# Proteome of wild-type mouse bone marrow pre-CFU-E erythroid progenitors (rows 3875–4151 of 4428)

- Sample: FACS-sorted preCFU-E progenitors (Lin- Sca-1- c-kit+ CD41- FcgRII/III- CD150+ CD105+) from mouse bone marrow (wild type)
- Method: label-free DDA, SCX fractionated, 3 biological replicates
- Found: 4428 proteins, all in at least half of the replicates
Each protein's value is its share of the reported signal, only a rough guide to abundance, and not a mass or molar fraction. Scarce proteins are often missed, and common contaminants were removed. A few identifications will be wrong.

| Rank | Gene | Protein | Amount (ppm) | Detected in |
| --- | --- | --- | --- | --- |
| 3875 | Emc7 | Endoplasmic reticulum membrane protein complex subunit 7 | 7.4 | 2/3 |
| 3876 | Hltf | Helicase-like transcription factor | 7.4 | 3/3 |
| 3877 | Serpinh1 | Serpin H1 | 7.4 | 3/3 |
| 3878 | Tab1 | TGF-beta-activated kinase 1 and MAP3K7-binding protein 1 | 7.4 | 2/3 |
| 3879 | Smad3 | Mothers against decapentaplegic homolog 3 | 7.4 | 3/3 |
| 3880 | Banp | Protein BANP | 7.4 | 3/3 |
| 3881 | Dnajb12 | DnaJ homolog subfamily B member 12 | 7.4 | 3/3 |
| 3882 | Ncoa6 | Nuclear receptor coactivator 6 | 7.3 | 3/3 |
| 3883 | Ythdc2 | 3'-5' RNA helicase YTHDC2 | 7.3 | 3/3 |
| 3884 | Mocs1 | Molybdenum cofactor biosynthesis protein 1 | 7.3 | 3/3 |
| 3885 | Ddx11 | ATP-dependent DNA helicase DDX11 | 7.3 | 3/3 |
| 3886 | Zbtb8os | Protein archease | 7.3 | 3/3 |
| 3887 | Cxxc1 | CXXC-type zinc finger protein 1 | 7.3 | 3/3 |
| 3888 | Acsf3 | Malonate--CoA ligase ACSF3, mitochondrial | 7.3 | 3/3 |
| 3889 | Mrps28 | Small ribosomal subunit protein bS1m | 7.2 | 2/3 |
| 3890 | Lpin2 | Phosphatidate phosphatase LPIN2 | 7.2 | 3/3 |
| 3891 | Erg | Transcriptional regulator ERG | 7.2 | 2/3 |
| 3892 | Rfx5 | DNA-binding protein Rfx5 | 7.2 | 3/3 |
| 3893 | Htatip2 | Protein HTATIP2 | 7.2 | 3/3 |
| 3894 | Dph7 | Diphthine methyltransferase | 7.2 | 3/3 |
| 3895 | Tubgcp3 | Gamma-tubulin complex component 3 | 7.2 | 3/3 |
| 3896 | Atad5 | ATPase family AAA domain-containing protein 5 | 7.2 | 3/3 |
| 3897 | rp9 | Retinitis pigmentosa 9 protein homolog | 7.2 | 3/3 |
| 3898 | Gga3 | ADP-ribosylation factor-binding protein GGA3 | 7.2 | 3/3 |
| 3899 | Pop4 | Ribonuclease P protein subunit p29 | 7.1 | 3/3 |
| 3900 | Bst2 | Bone marrow stromal antigen 2 | 7.1 | 2/3 |
| 3901 | Padi2 | Protein-arginine deiminase type-2 | 7.1 | 3/3 |
| 3902 | Stub1 | E3 ubiquitin-protein ligase CHIP | 7.1 | 3/3 |
| 3903 | Srpk2 | SRSF protein kinase 2 | 7.1 | 3/3 |
| 3904 | Dcp1b | mRNA-decapping enzyme 1B | 7.1 | 3/3 |
| 3905 | Usp11 | Ubiquitin carboxyl-terminal hydrolase 11 | 7.1 | 3/3 |
| 3906 | Znf687 | Zinc finger protein 687 | 7 | 3/3 |
| 3907 | Pnpo | Pyridoxine-5'-phosphate oxidase | 7 | 2/3 |
| 3908 | Glmn | Glomulin | 7 | 3/3 |
| 3909 | Clec2d | C-type lectin domain family 2 member D | 7 | 3/3 |
| 3910 | Spice1 | Spindle and centriole-associated protein 1 | 7 | 3/3 |
| 3911 | Arl6ip4 | ADP-ribosylation factor-like protein 6-interacting protein 4 | 7 | 3/3 |
| 3912 | Dennd10 | DENN domain-containing protein 10 | 7 | 3/3 |
| 3913 | Mettl26 | Methyltransferase-like 26 | 7 | 2/3 |
| 3914 | Tgfbi | Transforming growth factor-beta-induced protein ig-h3 | 7 | 3/3 |
| 3915 | Gtf3c5 | General transcription factor 3C polypeptide 5 | 7 | 3/3 |
| 3916 | Irgq | Immunity-related GTPase family Q protein | 6.9 | 3/3 |
| 3917 | Qrsl1 | Glutamyl-tRNA(Gln) amidotransferase subunit A, mitochondrial | 6.9 | 3/3 |
| 3918 | Nsmce1 | Non-structural maintenance of chromosomes element 1 homolog | 6.9 | 3/3 |
| 3919 | Limd1 | LIM domain-containing protein 1 | 6.9 | 3/3 |
| 3920 | Smg7 | Nonsense-mediated mRNA decay factor SMG7 | 6.9 | 3/3 |
| 3921 | Rbck1 | RanBP-type and C3HC4-type zinc finger-containing protein 1 | 6.9 | 3/3 |
| 3922 | Nedd4l | E3 ubiquitin-protein ligase NEDD4-like | 6.9 | 3/3 |
| 3923 | Wdr83 | WD repeat domain-containing protein 83 | 6.9 | 3/3 |
| 3924 | Klf16 | Krueppel-like factor 16 | 6.9 | 2/3 |
| 3925 | Hikeshi | Protein Hikeshi | 6.9 | 2/3 |
| 3926 | Cdk17 | Cyclin-dependent kinase 17 | 6.9 | 2/3 |
| 3927 | Use1 | Vesicle transport protein USE1 | 6.9 | 3/3 |
| 3928 | Phrf1 | PHD and RING finger domain-containing protein 1 | 6.9 | 3/3 |
| 3929 | Dph6 | Diphthine--ammonia ligase | 6.9 | 3/3 |
| 3930 | Snf8 | Vacuolar-sorting protein SNF8 | 6.9 | 2/3 |
| 3931 | Arid4b | AT-rich interactive domain-containing protein 4B | 6.8 | 3/3 |
| 3932 | Emsy | BRCA2-interacting transcriptional repressor EMSY | 6.8 | 2/3 |
| 3933 | Zeb1 | Zinc finger E-box-binding homeobox 1 | 6.8 | 2/3 |
| 3934 | Fhod1 | FH1/FH2 domain-containing protein 1 | 6.8 | 2/3 |
| 3935 | Gbf1 | Golgi-specific brefeldin A-resistance guanine nucleotide exchange factor 1 | 6.8 | 3/3 |
| 3936 | Trub1 | Pseudouridylate synthase TRUB1 | 6.8 | 3/3 |
| 3937 | Nopchap1 | NOP protein chaperone 1 | 6.8 | 3/3 |
| 3938 | Psmf1 | Proteasome inhibitor PI31 subunit | 6.8 | 2/3 |
| 3939 | Rassf5 | Ras association domain-containing protein 5 | 6.8 | 3/3 |
| 3940 | Adat1 | tRNA-specific adenosine deaminase 1 | 6.8 | 3/3 |
| 3941 | Erlin1 | Erlin-1 | 6.8 | 3/3 |
| 3942 | Xpo4 | Exportin-4 | 6.8 | 3/3 |
| 3943 | Dip2b | Disco-interacting protein 2 homolog B | 6.8 | 3/3 |
| 3944 | Crot | Peroxisomal carnitine O-octanoyltransferase | 6.8 | 3/3 |
| 3945 | Arhgap15 | Rho GTPase-activating protein 15 | 6.8 | 2/3 |
| 3946 | Tax1bp1 | Tax1-binding protein 1 homolog | 6.8 | 3/3 |
| 3947 | Rasa3 | Ras GTPase-activating protein 3 | 6.8 | 3/3 |
| 3948 | Dsn1 | Kinetochore-associated protein DSN1 homolog | 6.7 | 3/3 |
| 3949 | Epm2aip1 | EPM2A-interacting protein 1 | 6.7 | 2/3 |
| 3950 | Camk1d | Calcium/calmodulin-dependent protein kinase type 1D | 6.7 | 3/3 |
| 3951 | Rbks | Ribokinase | 6.7 | 3/3 |
| 3952 | Slc12a6 | Solute carrier family 12 member 6 | 6.7 | 3/3 |
| 3953 | Polr3f | DNA-directed RNA polymerase III subunit RPC6 | 6.7 | 3/3 |
| 3954 | Vps41 | Vacuolar protein sorting-associated protein 41 homolog | 6.7 | 3/3 |
| 3955 | Ppp3ca | Protein phosphatase 3 catalytic subunit alpha | 6.7 | 3/3 |
| 3956 | Prkd2 | Serine/threonine-protein kinase D2 | 6.7 | 2/3 |
| 3957 | Sgsh | Heparan N-sulfatase | 6.7 | 3/3 |
| 3958 | Zzef1 | Zinc finger ZZ-type and EF-hand domain-containing protein 1 | 6.7 | 3/3 |
| 3959 | Mettl14 | N(6)-adenosine-methyltransferase non-catalytic subunit METTL14 | 6.7 | 3/3 |
| 3960 | Mllt10 | Protein AF-10 | 6.6 | 3/3 |
| 3961 | Mtmr12 | Myotubularin-related protein 12 | 6.6 | 3/3 |
| 3962 | Agfg2 | Arf-GAP domain and FG repeat-containing protein 2 | 6.6 | 2/3 |
| 3963 | Zfp646 | Zinc finger protein 646 | 6.6 | 3/3 |
| 3964 | Tmem30a | Cell cycle control protein 50A | 6.6 | 3/3 |
| 3965 | Nudt16 | U8 snoRNA-decapping enzyme | 6.6 | 3/3 |
| 3966 | Uimc1 | BRCA1-A complex subunit RAP80 | 6.6 | 2/3 |
| 3967 | Mlf2 | Myeloid leukemia factor 2 | 6.6 | 3/3 |
| 3968 | Trim12a | Tripartite motif-containing protein 12A | 6.6 | 3/3 |
| 3969 | Abhd16a | Phosphatidylserine lipase ABHD16A | 6.6 | 3/3 |
| 3970 | Atp13a3 | Polyamine-transporting ATPase 13A3 | 6.6 | 3/3 |
| 3971 | Kdm2a | Lysine-specific demethylase 2A | 6.6 | 3/3 |
| 3972 | Fam241a | Uncharacterized protein FAM241A | 6.6 | 2/3 |
| 3973 | Naa16 | N-alpha-acetyltransferase 16, NatA auxiliary subunit | 6.5 | 3/3 |
| 3974 | Vps18 | Vacuolar protein sorting-associated protein 18 homolog | 6.5 | 3/3 |
| 3975 | Scnm1 | Sodium channel modifier 1 | 6.5 | 2/3 |
| 3976 | Ikbkg | NF-kappa-B essential modulator | 6.5 | 2/3 |
| 3977 | Serhl | Serine hydrolase-like protein | 6.5 | 3/3 |
| 3978 | Arrb2 | Beta-arrestin-2 | 6.5 | 2/3 |
| 3979 | Rxrb | Retinoic acid receptor RXR-beta | 6.5 | 3/3 |
| 3980 | Ado | 2-aminoethanethiol dioxygenase | 6.5 | 3/3 |
| 3981 | Nr2c2 | Nuclear receptor subfamily 2 group C member 2 | 6.5 | 3/3 |
| 3982 | Zfp84 | Zinc finger protein 84 | 6.5 | 3/3 |
| 3983 | Tcf25 | Ribosome quality control complex subunit TCF25 | 6.4 | 3/3 |
| 3984 | Rassf2 | Ras association domain-containing protein 2 | 6.4 | 3/3 |
| 3985 | Suds3 | Sin3 histone deacetylase corepressor complex component SDS3 | 6.4 | 3/3 |
| 3986 | Emc3 | ER membrane protein complex subunit 3 | 6.4 | 3/3 |
| 3987 | Zcchc17 | Zinc finger CCHC domain-containing protein 17 | 6.4 | 3/3 |
| 3988 | Sp4 | Transcription factor Sp4 | 6.3 | 2/3 |
| 3989 | Col6a1 | Collagen alpha-1(VI) chain | 6.3 | 2/3 |
| 3990 | Atp6v0a1 | V-type proton ATPase 116 kDa subunit a 1 | 6.3 | 2/3 |
| 3991 | Cnnm3 | Metal transporter CNNM3 | 6.3 | 3/3 |
| 3992 | Zfand2b | AN1-type zinc finger protein 2B | 6.3 | 3/3 |
| 3993 | Tspan8 | Tetraspanin-8 | 6.3 | 3/3 |
| 3994 | Ppp4r3b | Serine/threonine-protein phosphatase 4 regulatory subunit 3B | 6.3 | 2/3 |
| 3995 | Lemd2 | LEM domain-containing protein 2 | 6.3 | 3/3 |
| 3996 | Nsd2 | Histone-lysine N-methyltransferase NSD2 | 6.3 | 3/3 |
| 3997 | Ube2s | Ubiquitin-conjugating enzyme E2 S | 6.3 | 2/3 |
| 3998 | FRRS1 | Ferric-chelate reductase 1 | 6.3 | 2/3 |
| 3999 | Plcb3 | 1-phosphatidylinositol 4,5-bisphosphate phosphodiesterase beta-3 | 6.3 | 3/3 |
| 4000 | Ring1 | E3 ubiquitin-protein ligase RING1 | 6.3 | 3/3 |
| 4001 | Dhrs11 | Dehydrogenase/reductase SDR family member 11 | 6.3 | 3/3 |
| 4002 | Eya3 | Protein phosphatase EYA3 | 6.2 | 3/3 |
| 4003 | Hdac8 | Histone deacetylase 8 | 6.2 | 3/3 |
| 4004 | Cgas | Cyclic GMP-AMP synthase | 6.2 | 3/3 |
| 4005 | Pinx1 | PIN2/TERF1-interacting telomerase inhibitor 1 | 6.2 | 3/3 |
| 4006 | Usp1 | Ubiquitin carboxyl-terminal hydrolase 1 | 6.2 | 3/3 |
| 4007 | Trim32 | E3 ubiquitin-protein ligase TRIM32 | 6.2 | 3/3 |
| 4008 | Q5XFZ0 | UPF0711 protein C18orf21 homolog | 6.2 | 3/3 |
| 4009 | Rnf14 | E3 ubiquitin-protein ligase RNF14 | 6.2 | 3/3 |
| 4010 | Zfp740 | Zinc finger protein 740 | 6.2 | 3/3 |
| 4011 | Nrde2 | Nuclear exosome regulator NRDE2 | 6.2 | 3/3 |
| 4012 | Camkk2 | Calcium/calmodulin-dependent protein kinase kinase 2 | 6.2 | 3/3 |
| 4013 | Shc1 | SHC-transforming protein 1 | 6.2 | 2/3 |
| 4014 | Cnot7 | CCR4-NOT transcription complex subunit 7 | 6.1 | 2/3 |
| 4015 | Otud7b | OTU domain-containing protein 7B | 6.1 | 3/3 |
| 4016 | Cog1 | Conserved oligomeric Golgi complex subunit 1 | 6.1 | 3/3 |
| 4017 | Ifit1 | Antiviral innate immune response effector IFIT1 | 6.1 | 3/3 |
| 4018 | Ldlrap1 | Low density lipoprotein receptor adapter protein 1 | 6.1 | 2/3 |
| 4019 | Usp16 | Ubiquitin carboxyl-terminal hydrolase 16 | 6 | 3/3 |
| 4020 | Pbx1 | Pre-B-cell leukemia transcription factor 1 | 6 | 2/3 |
| 4021 | Tasor | Protein TASOR | 6 | 3/3 |
| 4022 | Bicd2 | Protein bicaudal D homolog 2 | 6 | 3/3 |
| 4023 | Flad1 | FAD synthase | 6 | 3/3 |
| 4024 | Arsa | Arylsulfatase A | 6 | 3/3 |
| 4025 | Kidins220 | Kinase D-interacting substrate of 220 kDa | 6 | 2/3 |
| 4026 | Clpb | Mitochondrial disaggregase | 6 | 3/3 |
| 4027 | Cenpa | Histone H3-like centromeric protein A | 6 | 3/3 |
| 4028 | Ndufaf7 | Protein arginine methyltransferase NDUFAF7, mitochondrial | 5.9 | 3/3 |
| 4029 | Ino80 | Chromatin-remodeling ATPase INO80 | 5.9 | 3/3 |
| 4030 | Usp3 | Ubiquitin carboxyl-terminal hydrolase 3 | 5.9 | 3/3 |
| 4031 | Bsdc1 | BSD domain-containing protein 1 | 5.9 | 3/3 |
| 4032 | Nuf2 | Kinetochore protein Nuf2 | 5.9 | 3/3 |
| 4033 | Gigyf1 | GRB10-interacting GYF protein 1 | 5.9 | 2/3 |
| 4034 | Zc3hav1l | Zinc finger CCCH-type antiviral protein 1-like | 5.9 | 3/3 |
| 4035 | Q3TEI4 | Uncharacterized protein C15orf39 homolog | 5.9 | 2/3 |
| 4036 | Emc4 | ER membrane protein complex subunit 4 | 5.9 | 2/3 |
| 4037 | Mib1 | E3 ubiquitin-protein ligase MIB1 | 5.9 | 3/3 |
| 4038 | Kdm6a | Lysine-specific demethylase 6A | 5.9 | 3/3 |
| 4039 | Adat2 | tRNA-specific adenosine deaminase 2 | 5.8 | 3/3 |
| 4040 | Kpna6 | Importin subunit alpha-7 | 5.8 | 3/3 |
| 4041 | Tkfc | Triokinase/FMN cyclase | 5.8 | 3/3 |
| 4042 | Patl1 | Protein PAT1 homolog 1 | 5.8 | 3/3 |
| 4043 | Nudt7 | Peroxisomal coenzyme A diphosphatase NUDT7 | 5.8 | 3/3 |
| 4044 | Stk16 | Serine/threonine-protein kinase 16 | 5.8 | 2/3 |
| 4045 | Ccdc50 | Coiled-coil domain-containing protein 50 | 5.8 | 2/3 |
| 4046 | Q9D7E4 | UPF0449 protein C19orf25 homolog | 5.8 | 2/3 |
| 4047 | Frmd4a | FERM domain-containing protein 4A | 5.7 | 3/3 |
| 4048 | Rbis | Ribosomal biogenesis factor | 5.7 | 3/3 |
| 4049 | Rmdn1 | Regulator of microtubule dynamics protein 1 | 5.7 | 2/3 |
| 4050 | Ccdc43 | Coiled-coil domain-containing protein 43 | 5.7 | 3/3 |
| 4051 | Snx18 | Sorting nexin | 5.7 | 3/3 |
| 4052 | Nufip1 | FMR1-interacting protein NUFIP1 | 5.7 | 3/3 |
| 4053 | Txnl4a | Thioredoxin-like protein 4A | 5.7 | 2/3 |
| 4054 | Cenph | Centromere protein H | 5.6 | 3/3 |
| 4055 | Ugdh | UDP-glucose 6-dehydrogenase | 5.6 | 2/3 |
| 4056 | Fam117a | Protein FAM117A | 5.6 | 3/3 |
| 4057 | Rraga/Rragb | Ras-related GTP-binding protein A | 5.6 | 3/3 |
| 4058 | Rpap1 | RNA polymerase II-associated protein 1 | 5.6 | 3/3 |
| 4059 | Klf3 | Krueppel-like factor 3 | 5.6 | 2/3 |
| 4060 | Trappc10 | Trafficking protein particle complex subunit 10 | 5.6 | 3/3 |
| 4061 | Med12 | Mediator of RNA polymerase II transcription subunit 12 | 5.6 | 3/3 |
| 4062 | N4bp1 | NEDD4-binding protein 1 | 5.6 | 3/3 |
| 4063 | Hdhd5 | Haloacid dehalogenase-like hydrolase domain-containing 5 | 5.6 | 3/3 |
| 4064 | Oasl1 | 2'-5'-oligoadenylate synthase-like protein 1 | 5.6 | 3/3 |
| 4065 | Suox | Sulfite oxidase, mitochondrial | 5.6 | 2/3 |
| 4066 | Clca3a1 | Calcium-activated chloride channel regulator 3A-1 | 5.6 | 3/3 |
| 4067 | Ifngr1 | Interferon gamma receptor 1 | 5.6 | 3/3 |
| 4068 | Npat | Protein NPAT | 5.6 | 3/3 |
| 4069 | Mcrip2 | MAPK regulated corepressor interacting protein 2 | 5.5 | 3/3 |
| 4070 | Heatr5b | HEAT repeat-containing protein 5B | 5.5 | 2/3 |
| 4071 | Stap1 | Signal-transducing adaptor protein 1 | 5.5 | 3/3 |
| 4072 | Mns1 | Meiosis-specific nuclear structural protein 1 | 5.5 | 2/3 |
| 4073 | Pclaf | PCNA-associated factor | 5.5 | 2/3 |
| 4074 | Cip2a | Protein CIP2A | 5.5 | 2/3 |
| 4075 | Hmgcs1 | Hydroxymethylglutaryl-CoA synthase, cytoplasmic | 5.5 | 3/3 |
| 4076 | Cenpt | Centromere protein T | 5.5 | 3/3 |
| 4077 | Washc4 | WASH complex subunit 4 | 5.5 | 3/3 |
| 4078 | Nptn | Neuroplastin | 5.5 | 3/3 |
| 4079 | Pde6d | Retinal rod rhodopsin-sensitive cGMP 3',5'-cyclic phosphodiesterase subunit delta | 5.4 | 2/3 |
| 4080 | Vps53 | Vacuolar protein sorting-associated protein 53 homolog | 5.4 | 3/3 |
| 4081 | Aldh1a7 | Aldehyde dehydrogenase, cytosolic 1 | 5.4 | 2/3 |
| 4082 | Maoa | Amine oxidase [flavin-containing] A | 5.4 | 2/3 |
| 4083 | Hebp1 | Heme-binding protein 1 | 5.4 | 3/3 |
| 4084 | Amd1/Amd2 | S-adenosylmethionine decarboxylase proenzyme 1 | 5.4 | 3/3 |
| 4085 | Mettl2 | tRNA N(3)-cytidine methyltransferase METTL2 | 5.4 | 2/3 |
| 4086 | S100a1 | Protein S100-A1 | 5.4 | 2/3 |
| 4087 | Wbp4 | WW domain-binding protein 4 | 5.4 | 3/3 |
| 4088 | Sfswap | Splicing factor, suppressor of white-apricot homolog | 5.4 | 2/3 |
| 4089 | Lnpk | Endoplasmic reticulum junction formation protein lunapark | 5.4 | 3/3 |
| 4090 | Triap1 | TP53-regulated inhibitor of apoptosis 1 | 5.4 | 2/3 |
| 4091 | Ssbp3 | Single-stranded DNA-binding protein 3 | 5.3 | 2/3 |
| 4092 | Ufsp2 | Ufm1-specific protease 2 | 5.3 | 2/3 |
| 4093 | Limd2 | LIM domain-containing protein 2 | 5.3 | 2/3 |
| 4094 | Pfkfb2 | 6-phosphofructo-2-kinase/fructose-2,6-bisphosphatase 2 | 5.3 | 2/3 |
| 4095 | Brf1 | Transcription factor IIIB 90 kDa subunit | 5.3 | 2/3 |
| 4096 | Fbxo3 | F-box only protein 3 | 5.3 | 2/3 |
| 4097 | Cep170 | Centrosomal protein of 170 kDa | 5.3 | 2/3 |
| 4098 | Alkbh3 | Alpha-ketoglutarate-dependent dioxygenase alkB homolog 3 | 5.3 | 2/3 |
| 4099 | Dck | Deoxycytidine kinase | 5.3 | 3/3 |
| 4100 | Ung | Uracil-DNA glycosylase | 5.3 | 2/3 |
| 4101 | Rabl6 | Rab-like protein 6 | 5.3 | 3/3 |
| 4102 | Pan2 | PAN2-PAN3 deadenylation complex catalytic subunit Pan2 | 5.2 | 2/3 |
| 4103 | Lipe | Hormone-sensitive lipase | 5.2 | 3/3 |
| 4104 | Coa5 | Cytochrome c oxidase assembly factor 5 | 5.2 | 2/3 |
| 4105 | Golga4 | Golgin subfamily A member 4 | 5.2 | 2/3 |
| 4106 | Pecam1 | Platelet endothelial cell adhesion molecule | 5.2 | 2/3 |
| 4107 | Parp10 | Protein mono-ADP-ribosyltransferase PARP10 | 5.2 | 2/3 |
| 4108 | Cryzl2 | Quinone oxidoreductase-like protein 2 | 5.2 | 2/3 |
| 4109 | Dhx34 | Probable ATP-dependent RNA helicase DHX34 | 5.2 | 2/3 |
| 4110 | Dhrs7b | Dehydrogenase/reductase SDR family member 7B | 5.2 | 2/3 |
| 4111 | Vti1a | Vesicle transport through interaction with t-SNAREs homolog 1A | 5.2 | 3/3 |
| 4112 | Chmp7 | Charged multivesicular body protein 7 | 5.1 | 3/3 |
| 4113 | Arl1 | ADP-ribosylation factor-like protein 1 | 5.1 | 3/3 |
| 4114 | Cryz | Quinone oxidoreductase | 5.1 | 2/3 |
| 4115 | Ccdc22 | Coiled-coil domain-containing protein 22 | 5.1 | 2/3 |
| 4116 | Wdr89 | WD repeat-containing protein 89 | 5.1 | 3/3 |
| 4117 | Rabepk | Rab9 effector protein with kelch motifs | 5.1 | 2/3 |
| 4118 | Asf1b | Histone chaperone ASF1B | 5.1 | 3/3 |
| 4119 | Senp6 | Sentrin-specific protease 6 | 5.1 | 2/3 |
| 4120 | Abcb6 | ATP-binding cassette sub-family B member 6 | 5.1 | 2/3 |
| 4121 | Mef2c | Myocyte-specific enhancer factor 2C | 5.1 | 2/3 |
| 4122 | Bend3 | BEN domain-containing protein 3 | 5.1 | 2/3 |
| 4123 | C2cd5 | C2 domain-containing protein 5 | 5.1 | 2/3 |
| 4124 | Haus7 | HAUS augmin-like complex subunit 7 | 5 | 3/3 |
| 4125 | Ctu1 | Cytoplasmic tRNA 2-thiolation protein 1 | 5 | 3/3 |
| 4126 | N4bp2 | NEDD4-binding protein 2-like 2 | 5 | 3/3 |
| 4127 | Cdca2 | Cell division cycle-associated protein 2 | 5 | 3/3 |
| 4128 | Baz2a | Bromodomain adjacent to zinc finger domain protein 2A | 5 | 3/3 |
| 4129 | Mrpl55 | Large ribosomal subunit protein mL55 | 5 | 2/3 |
| 4130 | Itgb1bp1 | Integrin beta-1-binding protein 1 | 5 | 3/3 |
| 4131 | Slc25a51 | Mitochondrial nicotinamide adenine dinucleotide transporter SLC25A51 | 5 | 3/3 |
| 4132 | Sdf4 | 45 kDa calcium-binding protein | 4.9 | 2/3 |
| 4133 | Stk11 | Serine/threonine-protein kinase STK11 | 4.9 | 3/3 |
| 4134 | Prkca | Protein kinase C alpha type | 4.9 | 2/3 |
| 4135 | Usp38 | Ubiquitin carboxyl-terminal hydrolase 38 | 4.9 | 3/3 |
| 4136 | Arl2bp | ADP-ribosylation factor-like protein 2-binding protein | 4.9 | 3/3 |
| 4137 | Mrpl17 | Large ribosomal subunit protein bL17m | 4.9 | 2/3 |
| 4138 | Micall2 | MICAL-like protein 2 | 4.9 | 3/3 |
| 4139 | Dars2 | Aspartate--tRNA ligase, mitochondrial | 4.9 | 2/3 |
| 4140 | Eml3 | Echinoderm microtubule-associated protein-like 3 | 4.9 | 2/3 |
| 4141 | Kcmf1 | E3 ubiquitin-protein ligase KCMF1 | 4.9 | 3/3 |
| 4142 | Oas3 | 2'-5'-oligoadenylate synthase 3 | 4.9 | 2/3 |
| 4143 | Mideas | Mitotic deacetylase associated SANT domain protein | 4.9 | 2/3 |
| 4144 | Rnf31 | E3 ubiquitin-protein ligase RNF31 | 4.9 | 2/3 |
| 4145 | Arfrp1 | ADP-ribosylation factor-related protein 1 | 4.9 | 3/3 |
| 4146 | Letmd1 | LETM1 domain-containing protein 1 | 4.9 | 2/3 |
| 4147 | Ddx28 | Probable ATP-dependent RNA helicase DDX28 | 4.9 | 2/3 |
| 4148 | Klf13 | Krueppel-like factor 13 | 4.8 | 2/3 |
| 4149 | Prkcq | Protein kinase C theta type | 4.8 | 2/3 |
| 4150 | Smg1 | Serine/threonine-protein kinase SMG1 | 4.8 | 3/3 |
| 4151 | Ranbp9 | Ran-binding protein 9 | 4.8 | 2/3 |